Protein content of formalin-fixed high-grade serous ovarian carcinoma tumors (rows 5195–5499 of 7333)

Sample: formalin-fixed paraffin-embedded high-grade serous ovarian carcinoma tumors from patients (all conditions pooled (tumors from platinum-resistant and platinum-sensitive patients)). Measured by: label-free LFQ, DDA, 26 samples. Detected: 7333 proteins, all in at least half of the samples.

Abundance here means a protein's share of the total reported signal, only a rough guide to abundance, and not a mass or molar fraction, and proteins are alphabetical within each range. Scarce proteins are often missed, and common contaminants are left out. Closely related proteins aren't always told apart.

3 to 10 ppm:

- A0A0G2JMW2
- ABR
- ADPRH
- AFG2B
- AGR3
- ANK2
- ANKMY2
- ANKRD35
- APOBEC3C
- ARHGAP5
- ARL2BP
- ARMH3
- ARNT
- ARRB2
- ARRDC1
- ARSD
- ARVCF
- ATAD2B
- ATF1
- ATF7
- ATG2A
- ATXN1
- BCAR1
- BECN1
- BLOC1S5
- BOLA3
- BRD7
- BSDC1
- BUD13
- C17orf75
- C2orf49
- CASP10
- CBX4
- CCDC127
- CD58
- CDCA3
- CDCA8
- CDK12
- CDR2L
- CHDH
- CIAO2A
- CLMN
- CLTCL1
- CMC4
- CNNM4
- CNOT6L
- COMTD1
- CRTC1
- CTDSPL2
- CUSTOS
- CWC27
- DACH1
- DAPL1
- DHFR/DHFR2
- DHRS11
- DHX40
- DNAJB4
- DPH5
- DPP4
- DYSF
- ECT2
- EHBP1
- EHD3
- EPB42
- EPDR1
- EPX
- ERGIC2
- ESRP2
- FAM168A
- FAM32A
- FBXL18
- FCGR1A/FCGR1BP
- FCGRT
- FCSK
- FHIT
- FOLR2
- FOSL2
- FOXK2
- FPGT
- FYB1
- GALNT6
- GATB
- GEMIN6
- GFM2
- GGCX
- GIMAP1
- GJA1
- GLE1
- GLMP
- GNPDA2
- GPR89B/GPR89A
- GPRC5B
- GSDME
- GTF2A1
- GULP1
- GXYLT1
- HACL1
- HCK
- HMCN1
- HYI
- IFI44L
- IFT22
- IFT56
- IFT74
- IGFALS
- IGHV1-18
- IGKV1D-12
- IGLV7-46
- IGLV8-61
- IMPACT
- INIP
- ISCA2
- ITGA2
- ITGB3
- JTB
- JUND
- KANK4
- KAT8
- KDM6A
- KLHL4
- KMT2A
- KYNU
- LDAH
- LENG9
- LIAT1
- LIMK2
- LPIN1
- LRCH1
- LRCH3
- LTV1
- LZTS3
- MAGEA4
- MAK16
- MAN1A1
- MAN1B1
- MAOA
- MAP2K7
- MAZ
- MCL1
- MCM3AP
- MEAF6
- MED12
- MED13L
- MED14
- MED22
- METTL5
- MGA
- MGAT2
- MICALL1
- MINPP1
- MORC3
- MPHOSPH8
- MRM3
- MRPL33
- MVK
- MXRA8
- MYL4
- MYL6B
- NAA20
- NAV1
- NCALD
- NEU1
- NF2
- NKAP
- NMES1
- NMRAL1
- NOS1AP
- NOTCH3
- NPC1
- NRBP2
- NRM
- NSA2
- NSD3
- NUMBL
- NUP42
- OGFOD3
- ORC3
- OXLD1/ZNF598
- PACS2
- PAK1IP1
- PCDH7
- PCP4
- PCYOX1L
- PDE3A
- PDE6D
- PDZD11
- PGS1
- PHC2
- PHF3
- PHKA2
- PI4KB
- PIK3R2
- PITPNM1
- POGK
- POP4
- PPP1R11
- PPP1R14A
- PPP1R3D
- PPP2R3A
- PREPL
- PRNP
- PTPMT1
- PTPRG
- PTPRJ
- PUM2
- RAB11FIP5
- RAB24
- RABAC1
- RABEPK
- RANBP10
- RAPH1
- RARS2
- RASAL3
- RBM15B
- RBM4B
- RBPJ
- RELB
- RETREG3
- REXO4
- RGPD3
- RIPK2
- RNASE1
- RNGTT
- RPP25
- RRP36
- RRP8
- RSRC1
- RUNX1
- RWDD1
- SCAMP4
- SDHAF4
- SEC11C
- SETD1A
- SETD2
- SETMAR
- SH3BP4
- SIPA1L1
- SIRT1
- SLC12A4/SLC12A6
- SLC2A3/SLC2A14
- SLC30A1
- SLC44A1
- SLC4A7
- SLX9
- SMAD3
- SMC5
- SMIM20
- SNX7
- SOD3
- SPECC1
- SSNA1
- ST6GAL1
- STBD1
- STX10
- STX18
- TAF2
- TAF8
- TAF9
- TANC1
- TANK
- TAOK1
- TBCK
- TCF12
- TELO2
- TEX2
- TFE3
- TGFB1
- TIMM17B
- TIMP2
- TMA16
- TMEM106B
- TMEM179B
- TMEM192
- TMEM201
- TMEM30A
- TMEM87B
- TMEM97
- TNS2
- TOR4A
- TPRN
- TRAPPC8
- TRIAP1
- TRIM26
- TRIO
- TTC4
- TTI1
- UBE2F
- UBE2T
- UHRF2
- UTP3
- VARS2
- WDR45B
- WDR55
- WIPI1
- WLS
- XYLB
- YEATS4
- YIPF6
- YPEL5
- ZDHHC13
- ZFP36L2
- ZMIZ1
- ZNF24
- ZNF574
- ZNRF2